PTPN1 (protein-tyrosine-phosphatase), Equus caballus

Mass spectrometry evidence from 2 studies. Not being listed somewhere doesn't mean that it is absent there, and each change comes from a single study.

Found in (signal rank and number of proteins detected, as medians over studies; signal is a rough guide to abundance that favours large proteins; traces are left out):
superficial digital flexor tendon	no. 2300 of 4600 (1 study)
common digital extensor tendon	no. 2200 of 3800 (1 study)
myofibroblasts	no. 2000 of 3200 (1 study)
deep digital flexor tendon	no. 2300 of 3900 (1 study)